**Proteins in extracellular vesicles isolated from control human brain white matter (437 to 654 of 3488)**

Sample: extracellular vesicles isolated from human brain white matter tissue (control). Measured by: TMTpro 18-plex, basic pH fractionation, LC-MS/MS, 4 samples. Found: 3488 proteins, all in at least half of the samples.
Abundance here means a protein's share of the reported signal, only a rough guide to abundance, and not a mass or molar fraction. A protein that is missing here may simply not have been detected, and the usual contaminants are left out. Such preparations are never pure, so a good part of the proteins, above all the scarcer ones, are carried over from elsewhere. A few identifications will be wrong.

- P4HB (Protein disulfide-isomerase) [P07237] | 0.05%, usual location: endoplasmic reticulum and melanosome
- ACTR1A (Alpha-centractin) [P61163] | 0.05%, usual location: cytoplasm and cytoskeleton
- PADI2 (Protein-arginine deiminase type-2) [Q9Y2J8] | 0.05%, usual location: cytoplasm
- NAPG (Gamma-soluble NSF attachment protein) [Q99747] | 0.049%, usual location: membrane and Golgi
- ACAA2 (3-ketoacyl-CoA thiolase, mitochondrial) [P42765] | 0.049%, usual location: mitochondrion
- AARS1 (Alanine--tRNA ligase) [H3BPK7] | 0.049%
- CPNE3 (Copine-3) [O75131] | 0.049%, usual location: nucleus and cytoplasm
- DECR1 (2,4-dienoyl-CoA reductase [(3E)-enoyl-CoA-producing], mitochondrial) [Q16698] | 0.049%, usual location: mitochondrion
- APOA1 (Apolipoprotein A-I) [P02647] | 0.049%, usual location: secreted
- GLO1 (Lactoylglutathione lyase) [Q04760] | 0.049%
- UBE2N (Ubiquitin-conjugating enzyme E2 N) [P61088] | 0.049%, usual location: nucleus and cytoplasm
- RAB35 (Ras-related protein Rab-35) [Q15286] | 0.049%, usual location: cell membrane and membrane
- PRKCA (Protein kinase C alpha type) [P17252] | 0.049%, usual location: cytoplasm and cell membrane
- CPM (Carboxypeptidase M) [P14384] | 0.048%, usual location: cell membrane
- WBP2 (WW domain-binding protein 2) [Q969T9] | 0.048%, usual location: cytoplasm and nucleus
- HLA-A (HLA class I histocompatibility antigen, A alpha chain) [P04439] | 0.048%, usual location: cell membrane and endoplasmic reticulum
- CLTB (Clathrin light chain B) [P09497] | 0.048%, usual location: cytoplasmic vesicle membrane and membrane
- ATIC (Bifunctional purine biosynthesis protein ATIC) [P31939] | 0.048%, usual location: cytoplasm and cytosol
- ARHGDIA (Rho GDP-dissociation inhibitor 1) [P52565] | 0.048%, usual location: cytoplasm
- CDH13 (Cadherin-13) [P55290] | 0.048%, usual location: cell membrane and cytoplasm
- VAT1 (Synaptic vesicle membrane protein VAT-1 homolog) [Q99536] | 0.048%, usual location: cytoplasm and mitochondrion
- USP14 (Ubiquitin carboxyl-terminal hydrolase 14) [P54578] | 0.048%, usual location: cytoplasm and cell membrane
- ITGA7 (Integrin alpha-7) [J3KNV4] | 0.048%
- PEF1 (Peflin) [Q9UBV8] | 0.048%, usual location: cytoplasm and endoplasmic reticulum
- PYGM (Glycogen phosphorylase, muscle form) [P11217] | 0.047%
- CD9 (CD9 antigen) [F5GXT1] | 0.047%
- RTN4 (Reticulon-4) [Q9NQC3] | 0.047%, usual location: endoplasmic reticulum and cell membrane
- SLC44A1 (Choline transporter-like protein 1) [Q8WWI5] | 0.047%, usual location: cell membrane and mitochondrion
- GNG10 (Guanine nucleotide-binding protein G(I)/G(S)/G(O) subunit gamma-10) [P50151] | 0.047%, usual location: cell membrane
- IGSF21 (Immunoglobulin superfamily member 21) [Q96ID5] | 0.047%, usual location: postsynaptic cell membrane
- DST (Dystonin) [F8W9J4] | 0.047%
- NDRG2 (Protein NDRG2) [Q9UN36] | 0.047%, usual location: cytoplasm and perinuclear region
- EFHD2 (EF-hand domain-containing protein D2) [Q96C19] | 0.047%, usual location: membrane raft
- PLXNB1 (Plexin-B1) [O43157] | 0.047%, usual location: cell membrane and secreted
- H2BC18 (Histone H2B type 2-F) [Q5QNW6] | 0.047%, usual location: nucleus and chromosome
- PCBP1 (Poly(rC)-binding protein 1) [Q15365] | 0.046%, usual location: nucleus and cytoplasm
- ADAM10 (Disintegrin and metalloproteinase domain-containing protein 10) [O14672] | 0.046%, usual location: cell membrane and Golgi
- ABCB1 (ATP-dependent translocase ABCB1) [P08183] | 0.046%, usual location: cell membrane and apical cell membrane
- ORM1 (Alpha-1-acid glycoprotein 1) [P02763] | 0.046%, usual location: secreted
- AQP4 (Aquaporin-4) [P55087] | 0.046%, usual location: cell membrane and basolateral cell membrane
- SEPTIN5 (Septin) [G3XAH0] | 0.046%
- PPIB (Peptidyl-prolyl cis-trans isomerase B) [P23284] | 0.045%, usual location: virion and endoplasmic reticulum
- AP3B2 (AP-3 complex subunit beta) [A0A5F9UJV3] | 0.045%
- PPP3R1 (Calcineurin subunit B type 1) [F6U1T9] | 0.045%
- GPD1 (Glycerol-3-phosphate dehydrogenase [NAD(+)], cytoplasmic) [P21695] | 0.045%, usual location: cytoplasm
- FTL (Ferritin light chain) [P02792] | 0.045%, usual location: cytoplasmic vesicle and autophagosome
- BCAS1 (Breast carcinoma-amplified sequence 1) [H0Y542] | 0.045%
- HSPA4L (Heat shock 70 kDa protein 4L) [O95757] | 0.045%, usual location: cytoplasm and nucleus
- GNPDA1 (Glucosamine-6-phosphate deaminase 1) [P46926] | 0.045%, usual location: cytoplasm
- TAGLN (Transgelin) [Q01995] | 0.045%, usual location: cytoplasm
- ADD2 (Beta-adducin) [P35612] | 0.045%, usual location: cytoplasm and cytoskeleton
- PRNP (Major prion protein) [A2A2V1] | 0.045%
- DCTN1 (Dynactin subunit 1) [Q14203] | 0.045%, usual location: cytoplasm and cytoskeleton
- GSS (Glutathione synthetase) [P48637] | 0.045%
- CALR (Calreticulin) [P27797] | 0.044%, usual location: endoplasmic reticulum and cytoplasm
- TPPP3 (Tubulin polymerization-promoting protein family member 3) [Q9BW30] | 0.044%, usual location: cytoplasm and cytoskeleton
- HAPLN1 (Hyaluronan and proteoglycan link protein 1) [P10915] | 0.044%, usual location: secreted and extracellular space
- PARP4 (Protein mono-ADP-ribosyltransferase PARP4) [Q9UKK3] | 0.044%, usual location: cytoplasm and nucleus
- RAN (GTP-binding nuclear protein Ran) [B5MDF5] | 0.044%
- INPP5A (Inositol polyphosphate-5-phosphatase A) [Q14642] | 0.044%, usual location: cell membrane and cell projection
- PPP1R7 (Protein phosphatase 1 regulatory subunit 7) [Q15435] | 0.044%, usual location: nucleus
- CNTNAP2 (Contactin-associated protein-like 2) [Q9UHC6] | 0.044%, usual location: membrane and cell projection
- NCS1 (Neuronal calcium sensor 1) [P62166] | 0.044%, usual location: Golgi and postsynaptic density
- HADHB (Trifunctional enzyme subunit beta, mitochondrial) [P55084] | 0.044%, usual location: mitochondrion and endoplasmic reticulum
- CADM4 (Cell adhesion molecule 4) [Q8NFZ8] | 0.044%, usual location: membrane
- SV2A (Synaptic vesicle glycoprotein 2A) [Q7L0J3] | 0.044%, usual location: presynapse and cytoplasmic vesicle
- TPT1 (Translationally-controlled tumor protein) [P13693] | 0.043%, usual location: cytoplasm
- NRAS (GTPase NRas) [P01111] | 0.043%, usual location: cell membrane and Golgi
- S100A13 (Protein S100-A13) [Q99584] | 0.043%, usual location: cytoplasm and secreted
- CRYL1 (Lambda-crystallin homolog) [Q9Y2S2] | 0.043%, usual location: cytoplasm
- H4C1 (Histone H4) [P62805] | 0.043%, usual location: nucleus and chromosome
- ADD3 (Gamma-adducin) [Q9UEY8] | 0.043%, usual location: cytoplasm and cytoskeleton
- LANCL2 (LanC-like protein 2) [Q9NS86] | 0.043%, usual location: nucleus and cytoplasm
- PTPRC (Receptor-type tyrosine-protein phosphatase C) [P08575] | 0.043%, usual location: cell membrane and membrane raft
- CUL3 (Cullin-3) [Q13618] | 0.043%, usual location: nucleus and Golgi
- A0A3B3ISV5 (Leucine-rich repeat-containing protein 57) | 0.043%
- CNTFR (Ciliary neurotrophic factor receptor subunit alpha) [P26992] | 0.043%, usual location: cell membrane
- TCP1 (T-complex protein 1 subunit alpha) [P17987] | 0.043%, usual location: cytoplasm and cytosol
- A1BG (Alpha-1B-glycoprotein) [P04217] | 0.043%, usual location: secreted
- CACNA2D3 (Voltage-dependent calcium channel subunit alpha-2/delta-3) [Q8IZS8] | 0.043%, usual location: membrane
- PSMA3 (Proteasome subunit alpha type-3) [P25788] | 0.042%, usual location: cytoplasm and nucleus
- PLXNB2 (Plexin-B2) [O15031] | 0.042%, usual location: cell membrane
- TMOD2 (Tropomodulin-2) [Q9NZR1] | 0.042%, usual location: cytoplasm and cytoskeleton
- TAGLN2 (Transgelin-2) [P37802] | 0.042%
- GARS1 (Diadenosine tetraphosphate synthetase) [A0A6Q8PHH9] | 0.042%
- ESD (S-formylglutathione hydrolase) [P10768] | 0.042%, usual location: cytoplasm and cytoplasmic vesicle
- CACNA2D2 (Voltage-dependent calcium channel subunit alpha-2/delta-2) [Q9NY47] | 0.042%, usual location: membrane
- CCT2 (T-complex protein 1 subunit beta) [P78371] | 0.041%, usual location: cytoplasm
- PLCD1 (1-phosphatidylinositol 4,5-bisphosphate phosphodiesterase delta-1) [P51178] | 0.041%
- PGM2L1 (Glucose 1,6-bisphosphate synthase) [Q6PCE3] | 0.041%, usual location: cytoplasm and cytosol
- CSTB (Cystatin-B) [P04080] | 0.041%, usual location: cytoplasm and nucleus
- ANK1 (Ankyrin-1) [P16157] | 0.041%, usual location: cytoplasm and cytoskeleton
- HPCAL4 (Hippocalcin-like protein 4) [Q9UM19] | 0.041%
- CPNE6 (Copine-6) [O95741] | 0.041%, usual location: cytoplasm and cell membrane
- ETFB (Electron transfer flavoprotein subunit beta) [P38117] | 0.041%, usual location: mitochondrion
- IGHG2 (Immunoglobulin heavy constant gamma 2) [P01859] | 0.041%, usual location: secreted and cell membrane
- NDUFS1 (NADH-ubiquinone oxidoreductase 75 kDa subunit, mitochondrial) [P28331] | 0.041%, usual location: mitochondrion
- MACF1 (Microtubule-actin cross-linking factor 1, isoforms 1/2/3/5) [H3BPE1] | 0.041%
- MIF (Macrophage migration inhibitory factor) [P14174] | 0.041%, usual location: secreted and cytoplasm
- PDHA1 (Pyruvate dehydrogenase E1 component subunit alpha, somatic form, mitochondrial) [P08559] | 0.041%, usual location: mitochondrion
- GGT5 (Glutathione hydrolase 5 proenzyme) [P36269] | 0.041%, usual location: membrane
- SDHA (Succinate dehydrogenase [ubiquinone] flavoprotein subunit, mitochondrial) [P31040] | 0.041%, usual location: mitochondrion
- MRAS (Ras-related protein M-Ras) [O14807] | 0.041%, usual location: cell membrane
- SLC17A7 (Vesicular glutamate transporter 1) [Q9P2U7] | 0.04%, usual location: cytoplasmic vesicle and secretory vesicle
- CAPN1 (Calpain-1 catalytic subunit) [P07384] | 0.04%, usual location: cytoplasm and cell membrane
- AK3 (GTP:AMP phosphotransferase AK3, mitochondrial) [Q9UIJ7] | 0.04%, usual location: mitochondrion
- ADD1 (Alpha-adducin) [E7ENY0] | 0.04%
- EIF4A2 (Eukaryotic initiation factor 4A-II) [Q14240] | 0.04%
- PFKL (ATP-dependent 6-phosphofructokinase, liver type) [P17858] | 0.04%, usual location: cytoplasm
- LGI1 (Leucine-rich glioma-inactivated protein 1) [O95970] | 0.04%, usual location: secreted and synapse
- PSMA6 (Proteasome subunit alpha type-6) [P60900] | 0.04%, usual location: cytoplasm and nucleus
- CAPN5 (Calpain-5) [O15484] | 0.04%
- MAPK3 (Mitogen-activated protein kinase 3) [P27361] | 0.04%, usual location: cytoplasm and nucleus
- SEPTIN9 (Septin-9) [Q9UHD8] | 0.039%, usual location: cytoplasm and cytoskeleton
- SLC2A3 (Solute carrier family 2, facilitated glucose transporter member 3) [P11169] | 0.039%, usual location: cell membrane and perikaryon
- PURA (Transcriptional activator protein Pur-alpha) [Q00577] | 0.039%, usual location: nucleus
- FLOT1 (Flotillin-1) [O75955] | 0.039%, usual location: cell membrane and endosome
- BAIAP2 (BAR/IMD domain-containing adapter protein 2) [Q9UQB8] | 0.039%, usual location: cytoplasm and membrane
- MAP2K1 (Dual specificity mitogen-activated protein kinase kinase 1) [Q02750] | 0.039%, usual location: cytoplasm and cytoskeleton
- FGG (Fibrinogen gamma chain) [P02679] | 0.039%, usual location: secreted
- DDB1 (DNA damage-binding protein 1) [Q16531] | 0.038%, usual location: cytoplasm and nucleus
- ARPC4 (Actin-related protein 2/3 complex subunit 4) [P59998] | 0.038%, usual location: cytoplasm and cytoskeleton
- PRPS1 (Ribose-phosphate pyrophosphokinase 1) [B1ALA9] | 0.038%
- NPM1 (Nucleophosmin) [A0A7I2V5S2] | 0.038%
- MAPK1 (Mitogen-activated protein kinase 1) [P28482] | 0.038%, usual location: cytoplasm and cytoskeleton
- OLFM1 (Noelin) [Q99784] | 0.038%, usual location: secreted and synapse
- PITPNA (Phosphatidylinositol transfer protein alpha isoform) [Q00169] | 0.038%, usual location: cytoplasm and nucleus
- RAB5A (Ras-related protein Rab-5A) [P20339] | 0.038%, usual location: cell membrane and early endosome membrane
- NCL (Nucleolin) [A0A7I2V5M5] | 0.038%
- PRKACA (cAMP-dependent protein kinase catalytic subunit alpha) [P17612] | 0.038%, usual location: cytoplasm and cell membrane
- TUBB (Tubulin beta chain) [P07437] | 0.038%, usual location: cytoplasm and cytoskeleton
- HNRNPA2B1 (Heterogeneous nuclear ribonucleoproteins A2/B1) [P22626] | 0.038%, usual location: nucleus and nucleoplasm
- PDHB (Pyruvate dehydrogenase E1 component subunit beta, mitochondrial) [P11177] | 0.038%, usual location: mitochondrion
- MAOA (Amine oxidase [flavin-containing] A) [P21397] | 0.037%, usual location: mitochondrion
- PHYHIPL (Phytanoyl-CoA hydroxylase-interacting protein-like) [Q96FC7] | 0.037%
- EHD3 (EH domain-containing protein 3) [Q9NZN3] | 0.037%, usual location: recycling endosome membrane and cell membrane
- RAB21 (Ras-related protein Rab-21) [Q9UL25] | 0.037%, usual location: endoplasmic reticulum and Golgi
- SUCLA2 (Succinate--CoA ligase) [A0A2R8Y6Y7] | 0.037%
- CFH (Complement factor H) [P08603] | 0.037%, usual location: secreted
- TLN2 (Talin-2) [Q9Y4G6] | 0.037%, usual location: cytoplasm and cell junction
- PAFAH1B2 (Platelet-activating factor acetylhydrolase IB subunit alpha2) [P68402] | 0.037%, usual location: cytoplasm
- PFN2 (Profilin) [G5E9Q6] | 0.037%
- ETFA (Electron transfer flavoprotein subunit alpha, mitochondrial) [P13804] | 0.037%, usual location: mitochondrion
- GLOD4 (Glyoxalase domain-containing protein 4) [F6TLX2] | 0.037%
- MCAM (Cell surface glycoprotein MUC18) [P43121] | 0.037%, usual location: membrane
- DLG4 (DLG4 protein) [B9EGL1] | 0.037%
- DCLK1 (Serine/threonine-protein kinase DCLK1) [O15075] | 0.037%
- CANX (Calnexin) [P27824] | 0.037%, usual location: endoplasmic reticulum and mitochondrion
- CRAT (Carnitine O-acetyltransferase) [P43155] | 0.037%, usual location: endoplasmic reticulum and peroxisome
- KCTD12 (BTB/POZ domain-containing protein KCTD12) [Q96CX2] | 0.036%, usual location: presynaptic cell membrane and postsynaptic cell membrane
- MAPRE3 (Microtubule-associated protein RP/EB family member 3) [Q9UPY8] | 0.036%, usual location: cytoplasm and cytoskeleton
- ASAH1 (Ceramidase) [A0A1B0GW68] | 0.036%
- FKBP1A (Peptidyl-prolyl cis-trans isomerase FKBP1A) [P62942] | 0.036%, usual location: cytoplasm and cytosol
- AAK1 (AP2-associated protein kinase 1) [Q2M2I8] | 0.036%, usual location: cell membrane and membrane
- GYG1 (Glycogenin-1) [P46976] | 0.036%, usual location: cytoplasm and nucleus
- DARS1 (Aspartate--tRNA ligase, cytoplasmic) [P14868] | 0.036%, usual location: cytoplasm and cytosol
- DPP10 (Inactive dipeptidyl peptidase 10) [Q8N608] | 0.036%, usual location: cell membrane
- NNT (NAD(P) transhydrogenase, mitochondrial) [Q13423] | 0.036%, usual location: mitochondrion
- EPB41L1 (Band 4.1-like protein 1) [Q9H4G0] | 0.036%, usual location: cytoplasm and cytoskeleton
- PTGDS (Prostaglandin-H2 D-isomerase) [P41222] | 0.036%, usual location: rough endoplasmic reticulum and nucleus
- TPM4 (Tropomyosin alpha-4 chain) [P67936] | 0.036%, usual location: cytoplasm and cytoskeleton
- SPTBN2 (Spectrin beta chain, non-erythrocytic 2) [O15020] | 0.036%, usual location: cytoplasm and cytoskeleton
- OTUB1 (Ubiquitin thioesterase) [J3KR44] | 0.036%
- UQCRC2 (Cytochrome b-c1 complex subunit 2, mitochondrial) [H3BRG4] | 0.036%
- IGHG3 (Immunoglobulin heavy constant gamma 3) [P01860] | 0.035%, usual location: secreted and cell membrane
- ME1 (NADP-dependent malic enzyme) [P48163] | 0.035%, usual location: cytoplasm
- PITHD1 (PITH domain-containing protein 1) [Q9GZP4] | 0.035%, usual location: cytoplasm
- TMSB4X (Thymosin beta-4) [P62328] | 0.035%, usual location: cytoplasm and cytoskeleton
- PRDX3 (Thioredoxin-dependent peroxide reductase, mitochondrial) [P30048] | 0.035%, usual location: mitochondrion and cytoplasm
- CORO1C (Coronin-1C) [Q9ULV4] | 0.035%, usual location: cell membrane and cell projection
- SLC25A11 (Mitochondrial 2-oxoglutarate/malate carrier protein) [Q02978] | 0.035%, usual location: mitochondrion
- GPX4 (Glutathione peroxidase) [K7ERP4] | 0.035%
- RAP2A (Ras-related protein Rap-2a) [P10114] | 0.035%, usual location: midbody and cell projection
- OGDH (2-oxoglutarate dehydrogenase, mitochondrial) [E9PDF2] | 0.035%
- ACADVL (Very long-chain specific acyl-CoA dehydrogenase, mitochondrial) [P49748] | 0.034%, usual location: mitochondrion
- FERMT2 (Fermitin family homolog 2) [Q96AC1] | 0.034%, usual location: cytoplasm and cell cortex
- IDH1 (Isocitrate dehydrogenase [NADP] cytoplasmic) [O75874] | 0.034%, usual location: cytoplasm and cytosol
- APOB (Apolipoprotein B-100) [P04114] | 0.034%, usual location: cytoplasm and secreted
- SLC25A3 (Solute carrier family 25 member 3) [Q00325] | 0.034%, usual location: mitochondrion
- LGALS3BP (Galectin-3-binding protein) [Q08380] | 0.034%, usual location: secreted and extracellular space
- AK1 (Adenylate kinase isoenzyme 1) [P00568] | 0.034%, usual location: cytoplasm
- PBXIP1 (Pre-B-cell leukemia transcription factor-interacting protein 1) [Q96AQ6] | 0.034%, usual location: cytoplasm and cytoskeleton
- CTNNA2 (Catenin alpha-2) [P26232] | 0.034%, usual location: cell membrane and cytoplasm
- GNAI3 (Guanine nucleotide-binding protein G(i) subunit alpha-3) [P08754] | 0.034%, usual location: cytoplasm and cell membrane
- MT1F (Metallothionein-1F) [P04733] | 0.034%
- TBCB (Tubulin-folding cofactor B) [Q99426] | 0.034%, usual location: cytoplasm and cytoskeleton
- NCALD (Neurocalcin-delta) [P61601] | 0.034%
- ACTR2 (Actin-related protein 2) [P61160] | 0.034%, usual location: cytoplasm and cytoskeleton
- RHOG (Rho-related GTP-binding protein RhoG) [P84095] | 0.034%, usual location: cell membrane
- MARCKSL1 (MARCKS-related protein) [P49006] | 0.034%, usual location: cytoplasm and cytoskeleton
- NAPA (Alpha-soluble NSF attachment protein) [P54920] | 0.034%, usual location: cell membrane
- ARL8A (ADP-ribosylation factor-like protein 8A) [Q96BM9] | 0.034%, usual location: late endosome membrane and lysosome
- TTYH1 (Protein tweety homolog 1) [Q9H313] | 0.033%, usual location: cell membrane
- S100A9 (Protein S100-A9) [P06702] | 0.033%, usual location: secreted and cytoplasm
- DPP3 (Dipeptidyl peptidase 3) [Q9NY33] | 0.033%, usual location: cytoplasm and cytosol
- TXN (Thioredoxin) [P10599] | 0.033%, usual location: nucleus and cytoplasm
- LAMB2 (Laminin subunit beta-2) [P55268] | 0.033%, usual location: secreted and extracellular space
- GAS7 (Growth arrest-specific protein 7) [O60861] | 0.033%, usual location: cytoplasm
- LCP1 (Plastin-2) [P13796] | 0.033%, usual location: cytoplasm and cytoskeleton
- ALPL (Alkaline phosphatase, tissue-nonspecific isozyme) [P05186] | 0.033%, usual location: cell membrane and extracellular vesicle membrane
- SERPINB6 (Serpin B6) [P35237] | 0.033%, usual location: cytoplasm
- KIF5B (Kinesin-1 heavy chain) [P33176] | 0.033%, usual location: cytoplasm and cytoskeleton
- NUTF2 (Nuclear transport factor 2) [P61970] | 0.033%, usual location: cytoplasm and cytosol
- ICAM1 (Intercellular adhesion molecule 1) [P05362] | 0.033%, usual location: membrane
- PPP5C (Serine/threonine-protein phosphatase) [H0YDU8] | 0.033%
- GNL1 (Guanine nucleotide-binding protein-like 1) [P36915] | 0.032%
- WARS1 (Tryptophan--tRNA ligase, cytoplasmic) [P23381] | 0.032%, usual location: cytoplasm
- IPO5 (Importin-5) [O00410] | 0.032%, usual location: cytoplasm and nucleus
- PRKAR1A (cAMP-dependent protein kinase type I-alpha regulatory subunit) [P10644] | 0.032%, usual location: cell membrane
- RAD23B (UV excision repair protein RAD23 homolog B) [P54727] | 0.032%, usual location: nucleus and cytoplasm
- SLC44A2 (Choline transporter-like protein 2) [Q8IWA5] | 0.032%, usual location: cell membrane and mitochondrion
- CISD1 (CDGSH iron-sulfur domain-containing protein 1) [Q9NZ45] | 0.032%, usual location: mitochondrion
- RRAS (Ras-related protein R-Ras) [P10301] | 0.032%, usual location: cell membrane
- PEA15 (Astrocytic phosphoprotein PEA-15) [Q15121] | 0.032%, usual location: cytoplasm
- CTNNB1 (Catenin beta-1) [A0A2R8YCH5] | 0.032%
- RYR2 (Ryanodine receptor 2) [Q92736] | 0.032%, usual location: sarcoplasmic reticulum membrane
- APEH (Acylamino-acid-releasing enzyme) [P13798] | 0.032%, usual location: cytoplasm
- HNRNPD (Heterogeneous nuclear ribonucleoprotein D0) [H0Y8G5] | 0.031%